Fibroblast growth factor receptor substrate 2 (FRS2) in Homo sapiens

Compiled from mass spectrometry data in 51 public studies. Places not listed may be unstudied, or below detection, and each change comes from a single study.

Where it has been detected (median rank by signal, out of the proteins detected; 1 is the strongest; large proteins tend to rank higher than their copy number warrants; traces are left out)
• 1411H cells: rank 640 of 2100 (1 study)
• LPS141 cells: rank 3900 of 8200 (1 study)
• hESC-derived organoids: rank 3800 of 7200 (1 study)
• Huh7 cells: rank 5300 of 10000 (2 studies, 3400 to 7300)
• iPSC-derived neural cells: rank 4800 of 8300 (1 study)
• ARPE-19 cells: rank 5100 of 8300 (1 study)
• colon organoids: rank 4700 of 6800 (1 study)
• MD55A3 cells: rank 5100 of 7700 (1 study)
• D283 Med cells: rank 5700 of 9600 (1 study)
• 1321N1 cells: rank 7000 of 11000 (1 study)
• iPSC-derived cardiomyocytes: rank 7500 of 11000 (1 study)

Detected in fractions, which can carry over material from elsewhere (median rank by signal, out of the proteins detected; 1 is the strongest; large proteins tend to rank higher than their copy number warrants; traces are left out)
• NGP cells, plasma membrane: rank 1200 of 5500 (1 study)
• HEK293T cells, extracellular vesicles: rank 1200 of 4200 (1 study)

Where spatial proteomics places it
• plasma membrane (UniProt gives endomembrane system): Flp-In 293 cells, U2OS cells, NCI-H322 cells, HEK293 cells, SGBS adipocytes, SGBS preadipocytes

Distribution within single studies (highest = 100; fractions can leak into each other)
• bone cancer cell lines 100, endometrium cancer cell lines 70, urinary tract cancer cells 70, autonomic ganglia cancer cell lines 67, down to haematopoietic and lymphoid cancer cell lines 15
• LCC2 cells 100, MCF7 cells 53, SK-BR-3 cells 41, HCC1954 cells 38, down to HCC1569 cells 32
• T47D cells 100, HCC1419 cells 70, HCC1143 cells 69, MCF7 cells 63, down to SUM149PT cells 43
• SUM185PE cells 100, BT-549 cells 80, HCC1937 cells 73, MDA-MB-453 cells 73, down to HCC2157 cells 49
• LPS141 cells 100, MCF7 cells 21, A431 cells 15, SK-MEL-147 cells 12, down to NCI-H2030 cells 9

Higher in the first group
• human Calu-3 lung adenocarcinoma cells | ancestral SARS-CoV-2 (3 days) vs not infected | 1.7x (n=3)
• human Calu-3 lung adenocarcinoma cells | alpha variant SARS-CoV-2 (3 days) vs not infected | 1.7x (n=3)
• cultured human cells | covalent PIN1 inhibitor CL41 vs DMSO | 1.4x (n=2)
• embryoid bodies differentiated from human HS980 embryonic stem cells vs human HS980 embryonic stem cells | embryoid body differentiation vs undifferentiated stem cells | 1.4x (n=3)
• human HEK293T cells | MLN4924 (2 µM, 24 h) vs DMSO | 1.8x (n=3)
• human HEK293T cells | chronic heat stress 39 °C for 1 day vs 37 °C, wild type | 1.7x (n=3)
• human HEK293T cells | chronic heat stress 39 °C for 4 days vs 37 °C, Hsp90α knockout | 2.6x (n=3)
• human HEK293T cells | MG132 vs DMSO in complete medium | 1.6x (n=4)
• human HT-1080 fibrosarcoma cells | elesclomol with CuCl2 vs vehicle (DMSO) | 1.6x (n=3)
• H9 human embryonic stem cells differentiating into induced neurons by NGN2 induction | day 1 vs day 0 of neuronal differentiation | 2.4x (n=2)
• H9 human embryonic stem cells differentiating into induced neurons by NGN2 induction | day 2 vs day 0 of neuronal differentiation | 2.1x (n=2)
• H9 human embryonic stem cells differentiating into induced neurons by NGN2 induction | day 4 vs day 0 of neuronal differentiation | 2.7x (n=2)
• H9 human embryonic stem cells differentiating into induced neurons by NGN2 induction | day 6 vs day 0 of neuronal differentiation | 2x (n=2); this study has 3 more such comparisons
• human induced pluripotent stem cells differentiated into keratinocytes in culture | passage 0 vs day 17 of differentiation | 1.5x (n=5)
• human Ff-I01 iPSCs differentiated into hepatocyte-like cells in 2D culture | day 4 of differentiation vs day 0 iPSCs | 2.1x (n=2)
• human Ff-I01 iPSCs differentiated into hepatocyte-like cells in 2D culture | day 7 of differentiation vs day 0 iPSCs | 3.5x (n=3)
• human Ff-I01 iPSCs differentiated into hepatocyte-like cells in 2D culture | day 9 of differentiation vs day 0 iPSCs | 3.6x (n=3)
• human Ff-I01 iPSCs differentiated into hepatocyte-like cells in 2D culture | day 11 of differentiation vs day 0 iPSCs | 3.8x (n=3); this study has 3 more such comparisons
• human MCF7 breast cancer cells | STARD7 shRNA knockdown vs control shRNA | 1.8x (n=3)

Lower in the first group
• human HEK cells with inducible His-tagged SPG7 | doxycycline-induced SPG7 E409Q vs uninduced (DMSO) | 1.8x (n=5)
• human HEK293T cells | cysteine-free medium vs complete medium (24 h) | 1.7x (n=4)
• small extracellular vesicles from the supernatant of human iPSC-derived astrocytes | JC polyomavirus infection (day 21) vs mock infection | 2.7x (n=4)
• small extracellular vesicles from the supernatant of human iPSC-derived astrocytes | TNFα and IL-1β stimulation (14 days) vs unstimulated | 2.2x (n=5)
• human JMSU1 bladder cancer cells | erdafitinib-resistant vs parental | 1.6x (n=3)
• immortalized human KM155C25 skeletal muscle satellite cells | differentiation day 3 (72 h) vs proliferating myoblasts (day -1) | 1.3x (n=3)

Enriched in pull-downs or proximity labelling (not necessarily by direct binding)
• PhastID proximity-labeling streptavidin pull-downs from human A549 cells | wild-type KRAS PhastID pull-down vs no-bait control | 11x (n=3)
• PhastID proximity-labeling streptavidin pull-downs from human A549 cells | KRAS G12D PhastID pull-down vs no-bait control | 4.9x (n=3)
• PhastID proximity-labeling streptavidin pull-downs from human A549 cells | KRAS G12V PhastID pull-down vs no-bait control | 3.1x (n=3)
• BirA*-FLAG bait BioID streptavidin pull-downs from human Flp-In T-REx 293 cells | Kir2.1 wild-type BioID vs transmembrane control BioID | quantified only in Kir2.1 WT (n=3)
• BirA*-FLAG bait BioID streptavidin pull-downs from human Flp-In T-REx 293 cells | Kir2.1 Δ314-315 mutant BioID vs transmembrane control BioID | quantified only in Kir2.1 mutant (n=3)
• streptavidin pull-downs from human Flp-In T-REx HEK293 cells expressing BirA* fusion proteins, treated with tetracycline and biotin | EPHB6-BirA*-FLAG pull-down vs YFP-BirA*-FLAG control | 6.9x (n=3)
• streptavidin pull-downs of miniTurbo proximity labelling in human Flp-In T-REx 293 cells | LYN-miniTurbo pull-down vs GFP-miniTurbo, both DMSO | 3.7x (n=3)
• streptavidin pull-downs from human HEK293T (Flp-In T-REx 293) cells with tetracycline-induced expression of the biotin ligase BirA*, grown with biotin | PSMA4-BirA* pull-down vs BirA* alone | 5.4x (n=4)
• streptavidin pull-downs from human HEK293T (Flp-In T-REx 293) cells with tetracycline-induced expression of the biotin ligase BirA*, grown with biotin | PSMC2-BirA* pull-down vs BirA* alone | 7.8x (n=4)
• streptavidin pull-downs from human HEK293 T-REx cells expressing BirA*-FLAG fusions, induced with tetracycline and treated with biotin | EPHA2-BirA*-FLAG BioID vs YFP-BirA*-FLAG control | 6.2x (n=3)
• streptavidin pull-downs of biotin-phenol-labeled proteins from human UW228 medulloblastoma cells expressing FRS2 fusions | FRS2-APEX2 pull-down vs FRS2-mNeonGreen no-APEX control, in serum-free medium | 6.8x (n=3)

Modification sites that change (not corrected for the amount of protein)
• S155 phosphorylation (Q8WU20): human HaCaT cells | 10% serum (10 min) vs untreated | 21x higher (n=4)
• S155 phosphorylation (Q8WU20): human ML-1 cells | 10% serum (10 min) vs untreated | 90x higher (n=4)
• S172 phosphorylation (Q8WU20): human RPE1 epithelial cells | DYRK1B-SFB overexpression (doxycycline, 36 h) vs DYRK1B control line | 2.4x higher (n=2)
• S211 phosphorylation (Q8WU20): human HaCaT cells | 10% serum (10 min) vs untreated | 30x higher (n=4)
• S221 phosphorylation (Q8WU20): human D425 medulloblastoma cells | bFGF (50 ng/ml, 5 min) vs PBS, both with Prostetin pretreatment | 1.3x lower (n=3)
• S221 phosphorylation (Q8WU20): human HaCaT cells | 10% serum (10 min) vs untreated | 4x lower (n=4)
• S316 phosphorylation (Q8WU20): human cardiac myocytes (HCM) in culture | 10% serum (10 min) vs untreated | 3.3x higher (n=4)
• S316 phosphorylation (Q8WU20): human ML-1 cells | 10% serum (10 min) vs untreated | 5.8x higher (n=4)
• S327 phosphorylation (Q8WU20): human cardiac myocytes (HCM) in culture | 10% serum (10 min) vs untreated | 5x higher (n=4)
• S327 phosphorylation (Q8WU20): human DLD-1 cells | 10% serum (10 min) vs untreated | 6x higher (n=4)
• S327 phosphorylation (Q8WU20): human HaCaT cells | 10% serum (10 min) vs untreated | 6.5x higher (n=4)
• S327 phosphorylation (Q8WU20): human HepG2 cells | 10% serum (10 min) vs untreated | 4.1x higher (n=4)
• S327 phosphorylation (Q8WU20): human foreskin fibroblast HFF-1 cells | monkeypox virus infection (12 h) vs mock | 3x higher (n=5)
• S327 phosphorylation (Q8WU20): human ML-1 cells | 10% serum (10 min) vs untreated | 2.7x higher (n=4)
• S327 phosphorylation (Q8WU20): human WM239a melanoma cells stably expressing BRAF V600E | trametinib (1 µM, 2 h) vs DMSO | 7x lower (n=4)
• S354 phosphorylation (Q8WU20): human BT-474 cells | 10% serum (10 min) vs untreated | 5.9x higher (n=4)
• S354 phosphorylation (Q8WU20): human cardiac myocytes (HCM) in culture | 10% serum (10 min) vs untreated | 4.3x higher (n=4)
• S354 phosphorylation (Q8WU20): human DLD-1 cells | 10% serum (10 min) vs untreated | 67x higher (n=4)
• S354 phosphorylation (Q8WU20): human HaCaT cells | 10% serum (10 min) vs untreated | 32x higher (n=4)
• S354 phosphorylation (Q8WU20): human HepG2 cells | 10% serum (10 min) vs untreated | 12x higher (n=4)
• S354 phosphorylation (Q8WU20): human ML-1 cells | 10% serum (10 min) vs untreated | 13x higher (n=4)
• S365 phosphorylation (Q8WU20): human NCI-H358 lung cancer cells | MRTX1257 (72 h) vs DMSO | 1.6x higher (n=4)
• S365 phosphorylation (Q8WU20): human ML-1 cells | 10% serum (10 min) vs untreated | 4.3x lower (n=4)
• S365 phosphorylation (Q8WU20): human pluripotent stem cells differentiating into cerebral organoids | 4 days vs 0 min of differentiation | 2.2x higher (n=4)
• S365 phosphorylation (Q8WU20): human pluripotent stem cells differentiating into cerebral organoids | 8 days vs 0 min of differentiation | 2.3x higher (n=4)
• S403 phosphorylation (Q8WU20): human cardiac myocytes (HCM) in culture | 10% serum (10 min) vs untreated | 6.2x lower (n=4)
• S403 phosphorylation (Q8WU20): human DLD-1 cells | 10% serum (10 min) vs untreated | 21x lower (n=4)
• S428 phosphorylation (Q8WU20): human NCI-H358 lung cancer cells | MRTX1257 (72 h) vs DMSO | 1.5x higher (n=4)
• S428 phosphorylation (Q8WU20): human hepatocellular carcinoma cells, phosphopeptide-enriched | glucagon vs vehicle | 4.8x higher (n=4)
• S503 phosphorylation (Q8WU20): human BT-474 cells | 10% serum (10 min) vs untreated | 34x higher (n=4)
• S503 phosphorylation (Q8WU20): human DLD-1 cells | 10% serum (10 min) vs untreated | 2.2x higher (n=4)
• S503 phosphorylation (Q8WU20): human HaCaT cells | 10% serum (10 min) vs untreated | 9.3x higher (n=4)
• S503 phosphorylation (Q8WU20): human ML-1 cells | 10% serum (10 min) vs untreated | 10x higher (n=4)
• T132 phosphorylation (Q8WU20): human DLD-1 cells | 10% serum (10 min) vs untreated | 5.6x lower (n=4)
• T132 phosphorylation (Q8WU20): human WM239a melanoma cells stably expressing BRAF V600E | trametinib (1 µM, 2 h) vs DMSO | 3.7x higher (n=4)
• T135 phosphorylation (Q8WU20): human BT-474 cells | 10% serum (10 min) vs untreated | 22x higher (n=4)
• T138 phosphorylation (Q8WU20): human ML-1 cells | 10% serum (10 min) vs untreated | 4.3x higher (n=4)
• T499 phosphorylation (Q8WU20): human BT-474 cells | 10% serum (10 min) vs untreated | 2.7x higher (n=4)
• T499 phosphorylation (Q8WU20): human DLD-1 cells | 10% serum (10 min) vs untreated | 6.2x higher (n=4)
• Y306 phosphorylation (Q8WU20): human cardiac myocytes (HCM) in culture | 10% serum (10 min) vs untreated | 4.2x lower (n=4)
• Y349 phosphorylation (Q8WU20): human cardiac myocytes (HCM) in culture | 10% serum (10 min) vs untreated | 5.6x lower (n=4)
• Y392 phosphorylation (Q8WU20): human SW620 colorectal carcinoma cells | regorafenib, selumetinib, vemurafenib and GDC-0994 combination vs vehicle | 1.8x higher (n=2)
• Y471 phosphorylation (Q8WU20): human cardiac myocytes (HCM) in culture | 10% serum (10 min) vs untreated | 30x lower (n=4)